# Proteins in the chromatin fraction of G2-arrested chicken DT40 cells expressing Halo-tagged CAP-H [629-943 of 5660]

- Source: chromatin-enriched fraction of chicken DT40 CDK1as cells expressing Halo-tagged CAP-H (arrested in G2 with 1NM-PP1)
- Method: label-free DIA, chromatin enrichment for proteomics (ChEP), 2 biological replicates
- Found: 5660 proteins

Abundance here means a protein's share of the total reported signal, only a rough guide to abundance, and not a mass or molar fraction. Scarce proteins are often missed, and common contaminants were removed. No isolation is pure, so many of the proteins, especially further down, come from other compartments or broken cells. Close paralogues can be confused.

629. Neuroguidin (LOC100857859) [A0A8V0XM85] — 0.024%
630. Inorganic pyrophosphatase (PPA1) [A0A8V0ZLD1] — 0.024%
631. 3-ketoacyl-[acyl-carrier-protein] reductase beta subunit (CBR4) [A0A8V0XZX3] — 0.024%
632. L-lactate dehydrogenase (LDHA) [E1BTT8] — 0.024%
633. SEH1 like nucleoporin (SEH1L) [A0A8V0X4F6] — 0.024%
634. Gem nuclear organelle associated protein 5 (GEMIN5) [A0A8V0YL91] — 0.023%
635. Zinc finger C3HC-type containing 1 (ZC3HC1) [A0A8V0XQU1] — 0.023%
636. Heat shock 70 kDa protein 4 (HSPA4) [A0A1D5PPF8] — 0.023%
637. Host cell factor C2 (HCFC2) [A0A8V0YF01] — 0.023%
638. Cytoskeleton associated protein 5 (CKAP5) [A0A3Q2U985] — 0.023%
639. Isocitrate dehydrogenase (IDH2) [A0A1D5P8I7] — 0.023%
640. DNA-directed RNA polymerase subunit (POLR1A) [A0A8V0ZAD3] — 0.023%
641. Guanine nucleotide-binding protein-like 3 (GNL3) [F1NLK0] — 0.023%
642. S-phase kinase-associated protein 1 (SKP1) [Q5ZKF5] — 0.023%
643. SAFB like transcription modulator (SLTM) [A0A8V0ZSL6] — 0.023%
644. 6-phosphogluconate dehydrogenase, decarboxylating (PGD) [A0A8V0YZ27] — 0.023%
645. Nei like DNA glycosylase 1 (NEIL1) [A0A8V0ZC51] — 0.023%
646. M-phase phosphoprotein 6 (MPHOSPH6) [A0A8V0XXU2] — 0.023%
647. scaffold 1 isoform X1 (KNL1) [420938_4] — 0.023%
648. Histone H1.11L (P08287) — 0.023%
649. Pre-mRNA processing factor 39 (FAM179B) [A0A3Q2U6Y4] — 0.023%
650. ATP-dependent RNA helicase DHX30 (DHX30) [A0A1D5PIN7] — 0.023%
651. peptidylprolyl isomerase (PPID) [E1BXG9] — 0.023%
652. Transcriptional repressor CTCF (CTCF) [Q08705] — 0.023%
653. RBP2 ligase (LOC107055505) [A0A8V0YIP6] — 0.023%
654. Cell division cycle associated 7 (CDCA7) [A0A8V0ZM27] — 0.023%
655. Dynein cytoplasmic 1 heavy chain 1 (DYNC1H1) [A0A8V0Z519] — 0.023%
656. PWP2 small subunit processome component (PWP2) [A0A8V0YI60] — 0.023%
657. Coatomer subunit beta' (COPB2) [A0A8V1A960] — 0.023%
658. Golgin subfamily A conserved domain-containing protein (GOLGA2) [A0A8V1AJE2] — 0.023%
659. RNA polymerase II subunit I (POLR2I) [A0A8V0XDJ8] — 0.023%
660. Centromere protein E (CENPE) [A0A8V0Z615] — 0.023%
661. Spen family transcriptional repressor (SPEN) [A0A8V0YYC6] — 0.023%
662. Pleckstrin homology domain interacting protein (PHIP) [F1NXP9] — 0.023%
663. 60S ribosomal protein L32 (RPL32) [A0A8V0Z2T8] — 0.023%
664. BCL6 corepressor (BCOR) [A0A8V0XGB3] — 0.022%
665. Nucleolar complex associated 4 homolog (NOC4L) [A0A8V0ZMM0] — 0.022%
666. RRM domain-containing protein (A0A8V0Z6I0) — 0.022%
667. Large ribosomal subunit protein uL16 (RPL10) [Q08200] — 0.022%
668. Nuclear RNA export factor 1 (NXF1) [A0A8V0X1Y3] — 0.022%
669. Rac GTPase activating protein 1 (RACGAP1) [A0A8V0ZZZ3] — 0.022%
670. DNA polymerase (POLB) [A0A8V0ZBR9] — 0.022%
671. 26S proteasome non-ATPase regulatory subunit 5 (PSMD5) [A0A8V1AGU4] — 0.022%
672. RNA helicase (DHX36) [A0A1D5PHB6] — 0.022%
673. 40S ribosomal protein S27 (RPS27L) [A0A3Q2TV39] — 0.022%
674. Bromodomain adjacent to zinc finger domain 2A (BAZ2A) [A0A8V1A3T5] — 0.022%
675. Ras-related C3 botulinum toxin substrate 1 (RAC1) [A0A8V0Z8U4] — 0.022%
676. RNA binding motif protein 19 (RBM19) [A0A8V0X7Q9] — 0.022%
677. PHD finger protein 3 (PHF3) [A0A8V0X5R8] — 0.022%
678. Sacsin molecular chaperone (SACS) [A0A8V0XRW6] — 0.022%, detected in 1 of 2
679. Transducin beta like 3 (TBL3) [A0A8V0Z7T5] — 0.022%
680. Chromobox 5 (CBX5) [A0A8V0ZRD1] — 0.022%
681. Spermatid perinuclear RNA-binding protein (STRBP) [Q5ZIL4] — 0.022%
682. Large ribosomal subunit protein eL33 (RPL35A) [A0A8V0YS29] — 0.022%
683. Ribosomal RNA processing 9, U3 small nucleolar RNA binding protein (RRP9) [A0A8V1AIT4] — 0.022%
684. Alanine--tRNA ligase (AARS1) [A0A8V0ZSD4] — 0.022%
685. Serine/threonine-protein kinase Chk1 (CHEK1) [Q8AYC9] — 0.022%
686. Voltage-gated potassium channel subunit beta-2 (KCNAB2) [A0A8V0ZHH6] — 0.022%
687. Protein phosphatase 1 regulatory subunit 8 (PPP1R8) [A0A8V0YFH7] — 0.022%
688. ISY1 splicing factor homolog (ISY1) [F1P220] — 0.022%
689. Kinesin-like protein (KIF23) [A0A1D5PDE8] — 0.022%
690. Exportin-7 (XPO7) [Q5ZLT0] — 0.021%
691. Ribosomal protein L15 (RPL15) [F1NQG5] — 0.021%
692. eIF5-mimic protein 1 (BZW2) [Q5ZL42] — 0.021%
693. Cullin-associated NEDD8-dissociated protein 1 (CAND1) [F1NHL2] — 0.021%
694. Actin, cytoplasmic type 5 (P53478) — 0.021%
695. Bromodomain adjacent to zinc finger domain 1A (BAZ1A) [A0A8V0XR86] — 0.021%
696. RNA binding motif protein 15 (RBM15) [A0A8V1ABA2] — 0.021%
697. C-terminal binding protein 1 (CTBP1) [A0A8V0YVU5] — 0.021%
698. CTD small phosphatase-like protein 2 (CTDSPL2) [Q5F3Z7] — 0.021%
699. Nucleoporin NUP188 (NUP188) [A0A8V1A9R3] — 0.021%
700. FERM domain containing kindlin 3 (LOC107051471) [A0A8V0X5F9] — 0.021%
701. S1 RNA binding domain 1 (SRBD1) [A0A8V0YZG8] — 0.021%
702. RecQ-like DNA helicase BLM (BLM) [Q9I920] — 0.021%
703. SPOUT domain containing methyltransferase 1 (SPOUT1) [A0A1L1RXE7] — 0.021%
704. Family with sequence similarity 98 member B (FAM98B) [A0A8V0ZS11] — 0.021%
705. Splicing factor 45 (RBM17) [A0A8V0XUL9] — 0.021%
706. SWI/SNF related, matrix associated, actin dependent regulator of chromatin, subfamily e, member 1 (SMARCE1) [A0A8V0ZQR1] — 0.021%
707. Nuclear receptor corepressor 1 (NCOR1) [A0A8V1AKD2] — 0.021%
708. Nuclear receptor binding SET domain protein 2 (WHSC1) [A0A8V0Z049] — 0.021%
709. Multifunctional protein ADE2 (AIRC) [P38024] — 0.021%
710. RNA helicase (DDX41) [A0A8V0Y242] — 0.021%
711. SWI/SNF related, matrix associated, actin dependent regulator of chromatin subfamily c member 2 (SMARCC2) [A0A8V1A2V3] — 0.021%
712. BUD13 homolog (BUD13) [A0A8V1A3Q5] — 0.021%
713. Death inducer-obliterator 1 (DIDO1) [A0A8V0ZVZ7] — 0.021%
714. RAN binding protein 3 (RANBP3) [A0A3Q3AQS5] — 0.021%
715. tRNA selenocysteine-associated protein 1 (C2H6orf52) [A0A1D5NX87] — 0.021%
716. mitogen-activated protein kinase kinase (MAP2K3) [A0A8V0ZIQ5] — 0.021%
717. DDB1- and CUL4-associated factor 13 (DCAF13) [Q5ZLK1] — 0.021%
718. Nuclear respiratory factor 1 (NRF1) [A0A8V0XUY2] — 0.021%
719. La-related protein 7 (LARP7) [A0A8V0XBH7] — 0.021%
720. Arf-GAP with coiled-coil, ANK repeat and PH domain-containing protein (LOC776173) [A0A8V0XEN4] — 0.021%
721. 60S ribosome subunit biogenesis protein NIP7 homolog (NIP7) [A0A8V0Y567] — 0.021%
722. Fructose-bisphosphate aldolase (ALDOC) [A0A8V1AIR0] — 0.02%
723. Cohesin subunit SA (STAG2) [A0A8V0YJI9] — 0.02%
724. Sin3A associated protein 130 (SAP130) [A0A8V1A3I1] — 0.02%
725. Phosphatidylethanolamine-binding protein 1 (PEBP1) [A0A8V0ZTA5] — 0.02%
726. DnaJ heat shock protein family (Hsp40) member A2 (DNAJA2) [Q5ZIZ7] — 0.02%
727. Protein AATF (AATF) [Q5ZIM6] — 0.02%
728. RAD21 cohesin complex component (RAD21) [A0A1D5PM87] — 0.02%
729. Interleukin enhancer binding factor 2 (ILF2) [A0A8V1A7Y0] — 0.02%
730. Tubulin alpha chain (TUBA5) [A0A8V1ACK7] — 0.02%
731. SIVA1 apoptosis inducing factor (SIVA1) [A0A8V0YTT7] — 0.02%
732. Cell division control protein 42 homolog (CDC42) [Q90694] — 0.02%
733. Eukaryotic translation initiation factor 3 subunit A (EIF3A) [A0A8V0XE72] — 0.02%
734. CDKN1A interacting zinc finger protein 1 (CIZ1) [A0A8V1AJK6] — 0.02%
735. Proteasome 26S subunit, ATPase 3 (PSMC3) [A0A8V0ZHA5] — 0.02%
736. RNA-binding protein NOB1 (NOB1) [F1NRU5] — 0.02%
737. Pre-mRNA-splicing factor 38B (PRPF38B) [E1BVP9] — 0.02%
738. Endoplasmic reticulum chaperone BiP (HSPA5) [Q90593] — 0.02%
739. E1A binding protein p400 (EP400) [A0A8V0ZHD2] — 0.02%
740. Calpain-1 catalytic subunit (CAPN1) [A0A8V0XAS9] — 0.02%
741. Interferon regulatory factor 8 (IRF8) [Q90871] — 0.02%
742. ATP-dependent RNA helicase (DDX52) [Q5F3Y6] — 0.02%
743. SUMO specific peptidase 6 (SENP6) [A0A8V0XL74] — 0.02%
744. Ubiquitin carboxyl-terminal hydrolase (UCHL5) [A0A8V0YGG7] — 0.02%
745. SWI/SNF-related matrix-associated actin-dependent regulator of chromatin subfamily A-like protein 1 (SMARCAL1) [A0A8V0Z9C0] — 0.02%
746. NPL4 homolog, ubiquitin recognition factor (NPLOC4) [A0A8V1ADC7] — 0.02%
747. Small ribosomal subunit protein uS8 (RPS15A) [A0A3Q3A7P6] — 0.02%
748. Signal transducer and activator of transcription (STAT5A) [A0A8V0ZMK5] — 0.02%
749. SR-related CTD associated factor 4 (SCAF4) [A0A8V0YB20] — 0.02%
750. TATA-box binding protein associated factor 5 (TAF5) [Q5F3I7] — 0.019%
751. Ubiquitin carboxyl-terminal hydrolase 7 (USP7) [A0A8V0Z5X3] — 0.019%
752. Cullin 1 (CUL1) [A0A8V0Y5T3] — 0.019%
753. RNA N(6)-adenosine-methyltransferase METTL16 (METTL16) [Q5ZIA0] — 0.019%
754. Transforming acidic coiled-coil containing protein 3 (TACC3) [A0A8V0YWT0] — 0.019%
755. Mediator of RNA polymerase II transcription subunit 30 (MED30) [A0A8V0Y4A5] — 0.019%
756. 26S proteasome regulatory subunit 7 (PSMC2) [Q5ZMB8] — 0.019%
757. GCN1 activator of EIF2AK4 (GCN1) [A0A8V0ZCN4] — 0.019%
758. H/ACA ribonucleoprotein complex subunit (GAR1) [A0A8V0XKC4] — 0.019%
759. peptidylprolyl isomerase (PPWD1) [F1NAJ2] — 0.019%
760. Mitotic arrest deficient 1 like 1 (MAD1L1) [A0A8V0ZC99] — 0.019%
761. Eukaryotic translation initiation factor 4 gamma 2 (EIF4G2) [F1NQU7] — 0.019%
762. RRM domain-containing protein (A0A8V0X2U1) — 0.019%
763. Protein SPT2 homolog (SPTY2D1) [E1BUG7] — 0.019%
764. AT-hook containing transcription factor 1 (AHCTF1) [A0A8V0Y5R2] — 0.019%
765. G-patch domain containing 1 (GPATCH1) [A0A8V1A4T5] — 0.019%
766. Thioredoxin (TXN) [P08629] — 0.019%
767. Spindle assembly abnormal protein 6 homolog (SASS6) [Q5ZMV2] — 0.019%
768. SAGA-associated factor 29 (SGF29) [Q5ZL38] — 0.019%
769. G protein pathway suppressor 2 (GPS2) [A0A8V0WZU1] — 0.019%
770. Uncharacterized protein (DDI2) [A0A1D5NXK6] — 0.019%
771. Small ribosomal subunit protein uS2 (RPSA) [P50890] — 0.019%
772. MOB kinase activator 1A (MOB1A) [A0A8V0ZFL4] — 0.019%
773. 6-phosphogluconolactonase (PGLS) [A0A8V0XIK3] — 0.019%
774. WRN helicase interacting protein 1 (WRNIP1) [A0A8V0YDY1] — 0.019%
775. Tumor protein p73 (TP73) [F1P1U2] — 0.019%
776. ASH2 like histone lysine methyltransferase complex subunit (ASH2L) [A0A8V0Z4L1] — 0.019%
777. Hemoglobin subunit beta (HBB) [P02112] — 0.019%
778. Zinc finger protein ubi-d4 (REQ) [P58268] — 0.019%
779. Rho GTPase activating protein 45 (ARHGAP45) [A0A8V1ABJ6] — 0.019%
780. mRNA (guanine-N(7))-methyltransferase (RNMT) [A0A8V0XB54] — 0.019%
781. Protein mono-ADP-ribosyltransferase PARP3 (PARP3) [E1BSI0] — 0.019%
782. DNA mismatch repair protein MLH1 (MLH1) [A0A1D5P146] — 0.019%
783. Nuclear migration protein nudC (NUDC) [Q5ZIN1] — 0.019%
784. Remodeling and spacing factor 1 (RSF1) [A0A8V0XDX9] — 0.019%
785. Mitogen-activated protein kinase kinase kinase kinase 1 (LOC107055388) [A0A8V0Y9Q1] — 0.019%
786. DNA topoisomerase II binding protein 1 (TOPBP1) [A0A1D5P3M9] — 0.019%
787. Pre-mRNA processing factor 40 homolog A (PRPF40A) [A0A8V0Y929] — 0.019%
788. Methyl-CpG-binding domain protein 2 (MBD2) [Q5EFL0] — 0.019%
789. BCL2 associated transcription factor 1 (BCLAF1) [A0A1D5PC74] — 0.019%
790. NOP2/Sun RNA methyltransferase 5 (NSUN5) [A0A8V1AML9] — 0.019%
791. 40S ribosomal protein S7 (RPS7) [F1NN16] — 0.019%
792. Exportin-T (XPOT) [E1C593] — 0.019%
793. Cell division cycle 2-like 1 (PITSLRE proteins) (CDC2L1) [A0A8V0ZD40] — 0.018%
794. Negative elongation factor complex member B (NELFB) [Q5ZLK9] — 0.018%
795. Histone H2B (LOC426037) [A0A1D5PY49] — 0.018%
796. Myocyte enhancer factor 2D (MEF2D) [A0A1D5NYL4] — 0.018%
797. Protein FRG1 (FRG1BP) [E1BY86] — 0.018%
798. PEST proteolytic signal-containing nuclear protein (PCNP) [A0A8V0XP59] — 0.018%
799. RNA exonuclease 4 (REXO4) [A0A8V1AHV0] — 0.018%
800. Chromatin assembly factor 1 subunit B (CHAF1B) [Q5R1S9] — 0.018%
801. ATP binding cassette subfamily F member 2 (ABCF2) [Q5ZM62] — 0.018%
802. Enhancer of mRNA-decapping protein 4 (EDC4) [A0A1D5P1Q3] — 0.018%
803. A-kinase anchoring protein 8 (AKAP8) [A0A8V0XM32] — 0.018%
804. Triosephosphate isomerase (TPI1) [P00940] — 0.018%
805. phosphatidylinositol-3,4,5-trisphosphate 5-phosphatase (INPP5D) [A0A8V0ZTL7] — 0.018%
806. Zinc finger CCCH domain-containing protein 11A (ZC3H11A) [Q5ZJJ1] — 0.018%
807. Ig-like domain-containing protein (A0A8V0XEJ0) — 0.018%
808. SWI/SNF related, matrix associated, actin dependent regulator of chromatin, subfamily d, member 2 (SMARCD2) [A0A8V1A5P7] — 0.018%
809. Ribosomal protein L7 like 1 (RPL7L1) [A0A8V0XLL0] — 0.018%
810. Interferon regulatory factor 4 (IRF4) [A0A8V0Y4X6] — 0.018%
811. Elongin-A (TCEB3) [Q5ZID8] — 0.018%
812. Chromatin target of PRMT1 (CHTOP) [A0A8V1AKF9] — 0.018%
813. Cleavage and polyadenylation specificity factor subunit 5 (NUDT21) [A0A8V0ZZL5] — 0.018%
814. URB1 ribosome biogenesis homolog (URB1) [A0A8V0Y8Q5] — 0.018%
815. Family with sequence similarity 32 member A (FAM32A) [A0A1D5PDZ1] — 0.018%
816. DNA-directed RNA polymerases I and III subunit RPAC1 (POLR1C) [A0A8V0XYP2] — 0.018%
817. Transaldolase (TALDO1) [A0A1D5PC23] — 0.018%
818. Eukaryotic translation initiation factor 3 subunit C N-terminal domain-containing protein (A0A8V0X7S3) — 0.018%
819. RNA binding motif protein 45 (RBM45) [A0A8V0ZY00] — 0.018%
820. RNA helicase (DDX54) [A0A8V0ZFN9] — 0.018%
821. EMG1, N1-specific pseudouridine methyltransferase (EMG1) [F1N832] — 0.018%
822. RNA helicase (DDX42) [A0A8V0ZE45] — 0.018%
823. Dihydrofolate reductase (DHFR) [P00378] — 0.018%
824. Eukaryotic translation initiation factor 3 subunit G (EIF3G) [A0A8V0XH34] — 0.018%
825. Nucleolar protein 8 (NOL8) [A0A8V1A7W3] — 0.018%
826. WD repeat domain 18 (WDR18) [A0A8V1AC74] — 0.018%
827. Ubiquitin conjugating enzyme E2 N (UBE2N) [A0A8V0YL56] — 0.018%
828. Active regulator of SIRT1 (RPS19BP1) [Q5ZMG5] — 0.018%
829. HIV-1 Tat specific factor 1 (HTATSF1) [F1P1G7] — 0.018%
830. THO complex 1 (THOC1) [A0A1L1RME0] — 0.018%
831. Small nuclear ribonucleoprotein G (SNRPGP15) [E1C8V9] — 0.018%
832. NudC domain containing 3 (NUDCD3) [A0A8V0Z8F9] — 0.018%
833. Large ribosomal subunit protein uL11 (RPL12) [E1BTG1] — 0.018%
834. Probable ATP-dependent RNA helicase DDX10 (DDX10) [Q5ZJF6] — 0.018%
835. Hepatoma-derived growth factor-related protein 2 (HDGFRP2) [A0A8V1A7X4] — 0.018%
836. Sad1 and UNC84 domain containing 2 (SUN2) [A0A8V0YMK5] — 0.018%
837. Chromosome 9 open reading frame 78 (C9orf78) [F1P4D4] — 0.018%
838. Ubiquitin conjugating enzyme E2 M (UBE2M) [A0A8V0XGX9] — 0.018%
839. MAX dimerization protein MGA (MGA) [A0A8V0ZDP0] — 0.018%
840. UTP23 small subunit processome component (UTP23) [A0A8V0Y428] — 0.018%
841. Ezrin (EZR) [A0A8V0XUZ3] — 0.018%
842. Ras-related C3 botulinum toxin substrate 2 (rho family, small GTP binding protein Rac2) (RAC2) [A0A8V0YHK2] — 0.018%
843. DNA polymerase alpha subunit B (POLA2) [A0A8V0XAW7] — 0.017%
844. DnaJ heat shock protein family (Hsp40) member A4 (DNAJA4) [A0A8V1A4B0] — 0.017%
845. Cleavage and polyadenylation specificity factor subunit 2 (CPSF2) [F1NMN0] — 0.017%
846. Na(+)/H(+) exchange regulatory cofactor NHE-RF1 (NHERF1) [Q5ZM14] — 0.017%
847. Inhibitor of nuclear factor kappa-B kinase subunit alpha (CWF19L1) [A0A8V0XYS4] — 0.017%
848. Rae1 protein homolog (RAE1) [A0A8V0YXB8] — 0.017%
849. Acetyl-CoA acetyltransferase 2 (ACAT2) [A0A8V0XH76] — 0.017%
850. Zinc finger matrin-type 2 (ZMAT2) [A0A8V0YFT5] — 0.017%
851. Structural maintenance of chromosomes protein (SMC4) [A0A8V0X9N5] — 0.017%
852. RRP15-like protein (RRP15) [A0A8V0YN72] — 0.017%
853. Mediator of RNA polymerase II transcription subunit 24 (MED24) [Q5F3M0] — 0.017%
854. Mediator of RNA polymerase II transcription subunit 16 (MED16) [A0A8V1A4D8] — 0.017%
855. Small nuclear ribonucleoprotein polypeptide B2 (SNRPB2) [A0A8V0Z968] — 0.017%
856. Zinc finger protein 706 (ZNF706) [Q5ZMM5] — 0.017%
857. Hsc70-interacting protein (ST13) [Q5ZLF0] — 0.017%
858. SEC31 homolog B, COPII coat complex component (SEC31B) [A0A8V0ZFZ7] — 0.017%
859. Uncharacterized protein (LOC424740) [A0A8V1A7W5] — 0.017%
860. Nucleoporin 54 (NUP54) [F1NZ34] — 0.017%
861. Structural maintenance of chromosomes protein (SMC2) [A0A8V0XV75] — 0.017%
862. carbonyl reductase (NADPH) (CBR3) [A0A8V0YHY0] — 0.017%
863. Pre-mRNA-splicing factor SPF27 (BCAS2) [A0A8V1A7U7] — 0.017%
864. Arginine demethylase and lysine hydroxylase (JMJD6) [A0A8V1ACL3] — 0.017%
865. Protein regulator of cytokinesis 1 (PRC1) [A0A8V0X6G3] — 0.017%
866. Microtubule actin crosslinking factor 1 (MACF1) [A0A8V0Z4R2] — 0.017%
867. Prefoldin subunit 5 (PFDN5) [A0A1D5NXK7] — 0.017%
868. Nucleolar protein 16 (NOP16) [A0A8V0YNA0] — 0.017%
869. Activating signal cointegrator 1 complex subunit 3 (DHX37) [A0A8V0Z9G4] — 0.017%
870. UTP3 small subunit processome component (UTP3) [A0A3Q2U489] — 0.017%
871. Abasic site processing protein HMCES (HMCES) [Q5ZJT1] — 0.017%
872. DDB1 and CUL4 associated factor 1 (DCAF1) [A0A8V1A7P9] — 0.017%
873. ADP/ATP translocase (SLC25A5) [A0A8V0YK37] — 0.017%
874. U4/U6.U5 small nuclear ribonucleoprotein 27 kDa protein (SNRNP27) [A0A8V0ZAW6] — 0.017%
875. Fanconi anemia complementation group D2 (FANCD2) [A0A8V1A3Y9] — 0.017%
876. Ubiquitin carboxyl-terminal hydrolase 10 (USP10) [Q5ZJN4] — 0.017%
877. Nucleoporin NUP53 (NUP35) [A0A8V0Y885] — 0.017%
878. Tyrosine-protein phosphatase non-receptor type (LOC419429) [A0A8V0ZLS3] — 0.017%
879. Tyrosine-protein kinase SYK (SYK) [F1N9Y5] — 0.017%
880. Vir like m6A methyltransferase associated (KIAA1429) [A0A1D5PLG6] — 0.017%
881. Surfeit 6 (SURF6) [A0A8V1AHT4] — 0.017%
882. Protein BUD31 homolog (BUD31) [E1BV47] — 0.017%
883. RNA helicase (DHX33) [A0A8V1AL41] — 0.017%
884. Splicing factor 3a subunit 2 (SF3A2) [A0A8V1AAU7] — 0.017%
885. Sm protein F (SNRPF) [A0A1L1RSB5] — 0.017%
886. Glucose-6-phosphate isomerase (GPI) [A0A8V0XXA9] — 0.017%
887. GYF domain-containing protein (A0A8V0XAG1) — 0.017%
888. Deoxyhypusine hydroxylase (DOHH) [Q5ZIP3] — 0.017%
889. Terminal nucleotidyltransferase 4B (PAPD5) [A0A1D5PH78] — 0.017%
890. EWS RNA binding protein 1 (EWSR1) [A0A8V0X7E7] — 0.017%
891. 26S proteasome non-ATPase regulatory subunit 11 (PSMD11) [A0A8V0ZZV1] — 0.017%
892. protein-serine/threonine phosphatase (ILKAP) [E1BYA9] — 0.017%
893. exodeoxyribonuclease III (A0A8V0WZG9) — 0.017%
894. RNA binding motif protein 34 (RBM34) [A0A8V0Y6A1] — 0.017%
895. CUGBP Elav-like family member 1 (CELF1) [Q5F3T7] — 0.017%
896. GPI ethanolamine phosphate transferase 3 (PIGO) [A0A8V0Y584] — 0.017%
897. Plasminogen (PLG) [F1NWX6] — 0.017%
898. RNA helicase (DHX8) [A0A8V0ZZF5] — 0.017%
899. Non-SMC condensin I complex subunit G (NCAPG) [A0A1D5PE93] — 0.017%
900. Integrin beta (ITGB1) [A0A8V0XMT9] — 0.017%
901. Aldo-keto reductase family 7 like (gene/pseudogene) (AKR7A2) [A0A8V0ZF25] — 0.017%
902. G-patch domain and KOW motifs-containing protein (GPKOW) [A0A8V0XD71] — 0.017%
903. ATP-dependent RNA helicase (DDX31) [A0A8V1AJY9] — 0.017%
904. Methionine aminopeptidase 1 (METAP1) [Q5ZIM5] — 0.016%
905. Chromatin assembly factor 1 subunit A (CHAF1A) [Q5R1T0] — 0.016%
906. SERPINE1 mRNA binding protein 1 (SERBP1) [A0A8V1A031] — 0.016%
907. Proteasome 26S subunit, non-ATPase 8 (LOC107050662) [A0A8V0Y2J6] — 0.016%
908. Ubiquilin 4 (UBQLN4) [A0A1D5P624] — 0.016%
909. Methylosome subunit pICln (CLNS1A) [A0A8V0X4F1] — 0.016%
910. Profilin (PFN2) [A0A8V0X163] — 0.016%
911. Peptidyl-prolyl cis-trans isomerase E (PPIE) [A0A8V0Z3A2] — 0.016%
912. YTH domain-containing family protein (YTHDC1) [A0A8V0XR11] — 0.016%
913. rRNA adenine N(6)-methyltransferase (DIMT1) [E1C0U9] — 0.016%
914. Mitochondrial ribosomal protein S9 (MRPS9) [A0A8V0YCQ0] — 0.016%
915. Transcription and mRNA export factor ENY2 (ENY2) [A0A8V0XVB6] — 0.016%
916. RNA binding motif protein, X-linked 2 (RBMX2) [A0A8V0YWW1] — 0.016%
917. Sarcoplasmic/endoplasmic reticulum calcium ATPase 2 (ATP2A2) [Q03669] — 0.016%
918. ATP synthase subunit beta (ATP5B) [A0A8V1A624] — 0.016%
919. Lysine-specific histone demethylase (KDM1A) [A0A8V0YNA1] — 0.016%
920. Nucleolar protein 9 (NOL9) [A0A8V0Z2D6] — 0.016%
921. Protein disulfide-isomerase A6 (PDIA6) [A0A8V0XGH4] — 0.016%
922. SUZ12 polycomb repressive complex 2 subunit (SUZ12) [A0A8V1ADX2] — 0.016%
923. U3 small nucleolar RNA-associated protein 15 homolog (UTP15) [Q5F3D7] — 0.016%
924. RNA transcription, translation and transport factor protein (RTRAF) [A0A8V0Z4D7] — 0.016%
925. Pre-mRNA-splicing factor CWC22 homolog (CWC22) [Q5ZKA3] — 0.016%
926. RBR-type E3 ubiquitin transferase (ARIH1) [A0A1D5PH50] — 0.016%
927. POP1 homolog, ribonuclease P/MRP subunit (POP1) [A0A8V0YEA9] — 0.016%
928. U3 small nucleolar ribonucleoprotein protein MPP10 (MPHOSPH10) [A0A8V0ZUM7] — 0.016%
929. G2/mitotic-specific cyclin-B2 (CCNB2) [P29332] — 0.016%
930. RNA binding motif protein 10 (RBM10) [A0A1D5PQ66] — 0.016%
931. Zinc finger protein 106 (ZNF106) [A0A8V0ZAK8] — 0.016%
932. PDZ binding kinase (PBK) [F1NGQ3] — 0.016%
933. Actin-related protein 8 (ACTR8) [A0A8V1AHY0] — 0.016%
934. DNA polymerase epsilon subunit 3 (POLE3) [F1P2L0] — 0.016%
935. AT-rich interaction domain 1A (ARID1A) [A0A8V0YQD7] — 0.016%
936. Transcription initiation factor TFIID subunit 9 (TAF9) [A0A8V0ZAG4] — 0.016%
937. Importin subunit alpha (KPNA6) [A0A8V0YV14] — 0.016%
938. Elongin B (ELOB) [A0A8V0XCN3] — 0.016%
939. Zinc finger and BTB domain containing 11 (ZBTB11) [A0A8V0XRC7] — 0.016%
940. Osteoclast-stimulating factor 1 (OSTF1) [Q5ZJJ9] — 0.016%
941. Protein FAM76A (FAM76A) [Q5ZJ65] — 0.016%
942. Proteasome subunit alpha type (PSMA1) [A0A8V1A183] — 0.016%
943. Pre-mRNA-splicing factor SLU7 (SLU7) [A0A8V0Y075] — 0.016%